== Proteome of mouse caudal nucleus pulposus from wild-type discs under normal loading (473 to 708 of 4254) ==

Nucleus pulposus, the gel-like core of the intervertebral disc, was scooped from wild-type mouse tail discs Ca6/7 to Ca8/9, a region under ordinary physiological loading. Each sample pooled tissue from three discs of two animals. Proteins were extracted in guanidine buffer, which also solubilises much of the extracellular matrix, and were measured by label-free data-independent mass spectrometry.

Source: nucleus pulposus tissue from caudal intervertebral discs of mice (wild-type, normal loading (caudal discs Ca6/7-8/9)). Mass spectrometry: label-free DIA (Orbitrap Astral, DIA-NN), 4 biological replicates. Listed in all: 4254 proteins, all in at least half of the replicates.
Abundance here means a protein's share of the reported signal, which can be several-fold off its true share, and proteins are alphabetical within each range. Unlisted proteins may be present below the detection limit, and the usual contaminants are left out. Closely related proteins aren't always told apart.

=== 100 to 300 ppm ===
* Aak1, AP2-associated protein kinase 1 [Q3UHJ0]
* Aars1, Alanine--tRNA ligase, cytoplasmic [Q8BGQ7]
* Acaa2, 3-ketoacyl-CoA thiolase, mitochondrial [Q8BWT1]
* Acat3, Acetyl-Coenzyme A acetyltransferase 3 [Q80X81]
* Aco2, Aconitate hydratase, mitochondrial [Q99KI0]
* Actn1, Alpha-actinin-1 [Q7TPR4]
* Adsl, Adenylosuccinate lyase [P54822]
* Agap1, Arf-GAP with GTPase, ANK repeat and PH domain-containing protein 1 [Q8BXK8]
* Akr1e2, 1,5-anhydro-D-fructose reductase [Q9DCT1]
* Aldh2, Aldehyde dehydrogenase, mitochondrial [P47738]
* Aldh7a1, Alpha-aminoadipic semialdehyde dehydrogenase [Q9DBF1]
* Alg2, Alpha-1,3/1,6-mannosyltransferase ALG2 [Q9DBE8]
* Ankle2, Ankyrin repeat and LEM domain-containing protein 2 [Q6P1H6]
* Ankrd27, Ankyrin repeat domain-containing protein 27 [Q3UMR0]
* Ap2a1, AP-2 complex subunit alpha-1 [P17426]
* Apmap, Adipocyte plasma membrane-associated protein [Q9D7N9]
* App, Amyloid-beta precursor protein [P12023]
* Aprt, Adenine phosphoribosyltransferase [P08030]
* Arcn1, Coatomer subunit delta [Q5XJY5]
* Arf4, ADP-ribosylation factor 4 [P61750]
* Arpc1a, Actin-related protein 2/3 complex subunit 1A [Q9R0Q6]
* Atl3, Atlastin-3 [Q91YH5]
* Atp2a2, Sarcoplasmic/endoplasmic reticulum calcium ATPase 2 [O55143]
* Atp5pb, ATP synthase peripheral stalk subunit b, mitochondrial [Q9CQQ7]
* Atp6v0d1, V-type proton ATPase subunit d 1 [P51863]
* Atp6v1c1, V-type proton ATPase subunit C 1 [Q9Z1G3]
* Atp6v1h, V-type proton ATPase subunit H [Q8BVE3]
* Bag6, Large proline-rich protein BAG6 [Q9Z1R2]
* Bcam, Basal cell adhesion molecule [Q9R069]
* Bcap31, B-cell receptor-associated protein 31 [Q61335]
* Blvra, Biliverdin reductase A [Q9CY64]
* Blvrb, Flavin reductase (NADPH) [Q923D2]
* C1qtnf5, Complement C1q tumor necrosis factor-related protein 5 [Q8K479]
* Camk2d, Calcium/calmodulin-dependent protein kinase type II subunit delta [Q6PHZ2]
* Carhsp1, Calcium-regulated heat stable protein 1 [Q9CR86]
* Cavin2, Caveolae-associated protein 2 [Q63918]
* Cd9, CD9 antigen [P40240]
* Cdh1, Cadherin-1 [P09803]
* Cdh13, Cadherin-13 [Q9WTR5]
* Cirbp, Cold-inducible RNA-binding protein [P60824]
* Ckm, Creatine kinase M-type [P07310]
* Clic1, Chloride intracellular channel protein 1 [Q9Z1Q5]
* Col1a2, Collagen alpha-2(I) chain [Q01149]
* Comt, Catechol O-methyltransferase [O88587]
* Copg1, Coatomer subunit gamma-1 [Q9QZE5]
* Cops3, COP9 signalosome complex subunit 3 [O88543]
* Cops5, COP9 signalosome complex subunit 5 [O35864]
* Coro1c, Coronin-1C [Q9WUM4]
* Cpne3, Copine-3 [Q8BT60]
* Ctnna1, Catenin alpha-1 [P26231]
* Ctnnb1, Catenin beta-1 [Q02248]
* Ctnnd1, Catenin delta-1 [P30999]
* Ctsb, Cathepsin B [P10605]
* Dad1, Dolichyl-diphosphooligosaccharide--protein glycosyltransferase subunit DAD1 [P61804]
* Dctn1, Dynactin subunit 1 [O08788]
* Dctn4, Dynactin subunit 4 [Q8CBY8]
* Ddx1, ATP-dependent RNA helicase DDX1 [Q91VR5]
* Ddx6, Probable ATP-dependent RNA helicase DDX6 [P54823]
* Dlat, Dihydrolipoyllysine-residue acetyltransferase component of pyruvate dehydrogenase complex, mitochondrial [Q8BMF4]
* Drg2, Developmentally-regulated GTP-binding protein 2 [Q9QXB9]
* Dync1li1, Cytoplasmic dynein 1 light intermediate chain 1 [Q8R1Q8]
* Eef1g, Elongation factor 1-gamma [Q9D8N0]
* Eif2s2, Eukaryotic translation initiation factor 2 subunit 2 [Q99L45]
* Eif3a, Eukaryotic translation initiation factor 3 subunit A [P23116]
* Eif3b, Eukaryotic translation initiation factor 3 subunit B [Q8JZQ9]
* Eif3e, Eukaryotic translation initiation factor 3 subunit E [P60229]
* Eif3h, Eukaryotic translation initiation factor 3 subunit H [Q91WK2]
* Eif6, Eukaryotic translation initiation factor 6 [O55135]
* Enpp2, Autotaxin [Q9R1E6]
* Epm2a, Laforin [Q9WUA5]
* Etfa, Electron transfer flavoprotein subunit alpha, mitochondrial [Q99LC5]
* Faf2, FAS-associated factor 2 [Q3TDN2]
* Fah, Fumarylacetoacetase [P35505]
* Fasn, Fatty acid synthase [P19096]
* Fbl, rRNA 2'-O-methyltransferase fibrillarin [P35550]
* Fbln2, Fibulin-2 [P37889]
* Flot2, Flotillin-2 [Q60634]
* Gart, Trifunctional purine biosynthetic protein adenosine-3 [Q64737]
* Gba1, Lysosomal acid glucosylceramidase [P17439]
* Get3, ATPase GET3 [O54984]
* Gfpt1, Glutamine--fructose-6-phosphate aminotransferase [isomerizing] 1 [P47856]
* Glg1, Golgi apparatus protein 1 [Q61543]
* Glod4, Glyoxalase domain-containing protein 4 [Q9CPV4]
* Gls, Glutaminase kidney isoform, mitochondrial [D3Z7P3]
* Glud1, Glutamate dehydrogenase 1, mitochondrial [P26443]
* Gmppb, Mannose-1-phosphate guanylyltransferase catalytic subunit beta [Q8BTZ7]
* Gnai1, Guanine nucleotide-binding protein G(i) subunit alpha-1 [B2RSH2]
* Gnas, Guanine nucleotide-binding protein G(s) subunit alpha isoforms short [P63094]
* Gnpda1, Glucosamine-6-phosphate deaminase 1 [O88958]
* Gpd1l, Glycerol-3-phosphate dehydrogenase 1-like protein [Q3ULJ0]
* Gpnmb, Transmembrane glycoprotein NMB [Q99P91]
* Gps1, COP9 signalosome complex subunit 1 [Q99LD4]
* Gpx4, Phospholipid hydroperoxide glutathione peroxidase GPX4 [O70325]
* Hadha, Trifunctional enzyme subunit alpha, mitochondrial [Q8BMS1]
* Hadhb, Trifunctional enzyme subunit beta, mitochondrial [Q99JY0]
* Hagh, Hydroxyacylglutathione hydrolase, mitochondrial [Q99KB8]
* Hars1, Histidine--tRNA ligase, cytoplasmic [Q61035]
* Hdac1, Histone deacetylase 1 [O09106]
* Hk1, Hexokinase-1 [P17710]
* Hm13, Signal peptide peptidase [Q9D8V0]
* Hnrnpa0, Heterogeneous nuclear ribonucleoprotein A0 [Q9CX86]
* Hnrnpa1, Heterogeneous nuclear ribonucleoprotein A1 [P49312]
* Hnrnpc, Heterogeneous nuclear ribonucleoproteins C1/C2 [Q9Z204]
* Hnrnph1, Heterogeneous nuclear ribonucleoprotein H [O35737]
* Hnrnpl, Heterogeneous nuclear ribonucleoprotein L [Q8R081]
* Hnrnpm, Heterogeneous nuclear ribonucleoprotein M [Q9D0E1]
* Hnrnpr, Heterogeneous nuclear ribonucleoprotein R [Q8VHM5]
* Hnrnpul2, Heterogeneous nuclear ribonucleoprotein U-like protein 2 [Q00PI9]
* Hprt1, Hypoxanthine-guanine phosphoribosyltransferase [P00493]
* Hspa4, Heat shock 70 kDa protein 4 [Q61316]
* Ifngr1, Interferon gamma receptor 1 [P15261]
* Itpr3, Inositol 1,4,5-trisphosphate-gated calcium channel ITPR3 [P70227]
* Jph2, Junctophilin-2 [Q9ET78]
* Kank2, KN motif and ankyrin repeat domain-containing protein 2 [Q8BX02]
* Kif1b, Kinesin-like protein KIF1B [Q60575]
* Lgals3bp, Galectin-3-binding protein [Q07797]
* Loxl4, Lysyl oxidase homolog 4 [Q924C6]
* Lta4h, Leukotriene A-4 hydrolase [P24527]
* Map7d1, MAP7 domain-containing protein 1 [A2AJI0]
* Mat2a, S-adenosylmethionine synthase isoform type-2 [Q3THS6]
* Mecp2, Methyl-CpG-binding protein 2 [Q9Z2D6]
* Mesd, LRP chaperone MESD [Q9ERE7]
* Mettl7a1, Methyltransferase like 7A1 [Q8C6B0]
* Mri1, Methylthioribose-1-phosphate isomerase [Q9CQT1]
* Mvp, Major vault protein [Q9EQK5]
* Myh11, Myosin-11 [O08638]
* Nae1, NEDD8-activating enzyme E1 regulatory subunit [Q8VBW6]
* Nampt, Nicotinamide phosphoribosyltransferase [Q99KQ4]
* Nars1, Asparagine--tRNA ligase, cytoplasmic [Q8BP47]
* Ncam1, Neural cell adhesion molecule 1 [P13595]
* Nck2, Cytoplasmic protein NCK2 [O55033]
* Nme2, Nucleoside diphosphate kinase B [Q01768]
* Nono, Non-POU domain-containing octamer-binding protein [Q99K48]
* Nsf, Vesicle-fusing ATPase [P46460]
* Nt5c2, Cytosolic purine 5'-nucleotidase [Q3V1L4]
* Nucks1, Nuclear ubiquitous casein and cyclin-dependent kinase substrate 1 [Q80XU3]
* Pafah1b1, Platelet-activating factor acetylhydrolase IB subunit beta [P63005]
* Papss1, Bifunctional 3'-phosphoadenosine 5'-phosphosulfate synthase 1 [Q60967]
* Pdha1, Pyruvate dehydrogenase E1 component subunit alpha, somatic form, mitochondrial [P35486]
* Pdxdc1, Pyridoxal-dependent decarboxylase domain-containing protein 1 [Q99K01]
* Pfkm, ATP-dependent 6-phosphofructokinase, muscle type [P47857]
* Pgp, Glycerol-3-phosphate phosphatase [Q8CHP8]
* Phpt1, 14 kDa phosphohistidine phosphatase [Q9DAK9]
* Picalm, Phosphatidylinositol-binding clathrin assembly protein [Q7M6Y3]
* Por, NADPH--cytochrome P450 reductase [P37040]
* Ppp1cb, Serine/threonine-protein phosphatase PP1-beta catalytic subunit [P62141]
* Prep, Prolyl endopeptidase [Q9QUR6]
* Prkar1a, cAMP-dependent protein kinase type I-alpha regulatory subunit [Q9DBC7]
* Prkar2a, cAMP-dependent protein kinase type II-alpha regulatory subunit [P12367]
* Prmt5, Protein arginine N-methyltransferase 5 [Q8CIG8]
* Prpf19, Pre-mRNA-processing factor 19 [Q99KP6]
* Prpf31, U4/U6 small nuclear ribonucleoprotein Prp31 [Q8CCF0]
* Prps2, Ribose-phosphate pyrophosphokinase 2 [Q9CS42]
* Psma1, Proteasome subunit alpha type-1 [Q9R1P4]
* Psmb4, Proteasome subunit beta type-4 [P99026]
* Psmc2, 26S proteasome regulatory subunit 7 [P46471]
* Psmc4, 26S proteasome regulatory subunit 6B [P54775]
* Psmc5, 26S proteasome regulatory subunit 8 [P62196]
* Psmd1, 26S proteasome non-ATPase regulatory subunit 1 [Q3TXS7]
* Psmd11, 26S proteasome non-ATPase regulatory subunit 11 [Q8BG32]
* Psme2, Proteasome activator complex subunit 2 [P97372]
* Ptbp1, Polypyrimidine tract-binding protein 1 [P17225]
* Ptn, Pleiotrophin [P63089]
* Ptpn11, Tyrosine-protein phosphatase non-receptor type 11 [P35235]
* Qars1, Glutamine--tRNA ligase [Q8BML9]
* Rab2a, Ras-related protein Rab-2A [P53994]
* Rab8a, Ras-related protein Rab-8A [P55258]
* Rabggta, Geranylgeranyl transferase type-2 subunit alpha [Q9JHK4]
* Rars1, Arginine--tRNA ligase, cytoplasmic [Q9D0I9]
* Rasa4, Ras GTPase-activating protein 4 [Q6PFQ7]
* Rbmx, RNA-binding motif protein, X chromosome [Q9WV02]
* Rbp2, Retinol-binding protein 2 [Q08652]
* Rpl11, Large ribosomal subunit protein uL5 [Q9CXW4]
* Rpl15, Large ribosomal subunit protein eL15 [Q9CZM2]
* Rpl27, Large ribosomal subunit protein eL27 [P61358]
* Rpl27a, Large ribosomal subunit protein uL15 [P14115]
* Rpl30, Large ribosomal subunit protein eL30 [P62889]
* Rpl5, Large ribosomal subunit protein uL18 [P47962]
* Rpl9, Large ribosomal subunit protein uL6 [P51410]
* Rplp0, Large ribosomal subunit protein uL10 [P14869]
* Rpn2, Dolichyl-diphosphooligosaccharide--protein glycosyltransferase subunit 2 [Q9DBG6]
* Rps16, Small ribosomal subunit protein uS9 [P14131]
* Rps23, Small ribosomal subunit protein uS12 [P62267]
* Rps3a, Small ribosomal subunit protein eS1 [P97351]
* Rragc, Ras-related GTP-binding protein C [Q99K70]
* Rras, Ras-related protein R-Ras [P10833]
* Rtcb, RNA-splicing ligase RtcB homolog [Q99LF4]
* Ruvbl1, RuvB-like 1 [P60122]
* Ruvbl2, RuvB-like 2 [Q9WTM5]
* Sars1, Serine--tRNA ligase, cytoplasmic [P26638]
* Sec23a, Protein transport protein Sec23A [Q01405]
* Sec31a, Protein transport protein Sec31A [Q3UPL0]
* Septin11, Septin-11 [Q8C1B7]
* Septin6, Septin-6 [Q9R1T4]
* Sf3b3, Splicing factor 3B subunit 3 [Q921M3]
* Slk, STE20-like serine/threonine-protein kinase [O54988]
* Smurf1, E3 ubiquitin-protein ligase SMURF1 [Q9CUN6]
* Snd1, Staphylococcal nuclease domain-containing protein 1 [Q78PY7]
* Snrnp70, U1 small nuclear ribonucleoprotein 70 kDa [Q62376]
* Snrpd3, Small nuclear ribonucleoprotein Sm D3 [P62320]
* Sorbs2, Sorbin and SH3 domain-containing protein 2 [Q3UTJ2]
* Sorbs3, Vinexin [Q9R1Z8]
* Srsf1, Serine/arginine-rich splicing factor 1 [Q6PDM2]
* Srsf2, Serine/arginine-rich splicing factor 2 [Q62093]
* Srsf3, Serine/arginine-rich splicing factor 3 [P84104]
* Srsf7, Serine/arginine-rich splicing factor 7 [Q8BL97]
* Stim1, Stromal interaction molecule 1 [P70302]
* Strn, Striatin [O55106]
* Sts, Steryl-sulfatase [P50427]
* Stx7, Syntaxin-7 [O70439]
* Suclg1, Succinate--CoA ligase [ADP/GDP-forming] subunit alpha, mitochondrial [Q9WUM5]
* Tardbp, TAR DNA-binding protein 43 [Q921F2]
* Tars1, Threonine--tRNA ligase 1, cytoplasmic [Q9D0R2]
* Tbcb, Tubulin-folding cofactor B [Q9D1E6]
* Tesk2, Dual specificity testis-specific protein kinase 2 [Q8VCT9]
* Thnsl2, Threonine synthase-like 2 [Q80W22]
* Tmed5, Transmembrane emp24 domain-containing protein 5 [Q9CXE7]
* Tmed9, Transmembrane emp24 domain-containing protein 9 [Q99KF1]
* Tmem109, Voltage-gated monoatomic cation channel TMEM109 [Q3UBX0]
* Tmpo, Lamina-associated polypeptide 2, isoforms alpha/zeta [Q61033]
* Tmx4, Thioredoxin-related transmembrane protein 4 [Q8C0L0]
* Tnxb, Tenascin XB [A0A5F8MPH8]
* Tor1aip1, Torsin-1A-interacting protein 1 [Q921T2]
* Tspan3, Tetraspanin-3 [Q9QY33]
* Ttll12, Tubulin--tyrosine ligase-like protein 12 [Q3UDE2]
* Twf1, Twinfilin-1 [Q91YR1]
* Txndc17, Thioredoxin domain-containing protein 17 [Q9CQM5]
* Txndc5, Thioredoxin domain-containing protein 5 [Q91W90]
* Txnrd1, Thioredoxin reductase 1, cytoplasmic [Q9JMH6]
* Uso1, General vesicular transport factor p115 [Q9Z1Z0]
* Usp14, Ubiquitin carboxyl-terminal hydrolase 14 [Q9JMA1]
* Vps16, Vacuolar protein sorting-associated protein 16 homolog [Q920Q4]
* Wbp2, WW domain-binding protein 2 [P97765]
* Xirp2, Xin actin-binding repeat-containing protein 2 [Q4U4S6]
* Xpnpep1, Xaa-Pro aminopeptidase 1 [Q6P1B1]
* Zbtb4, Zinc finger and BTB domain-containing protein 4 [Q5F293]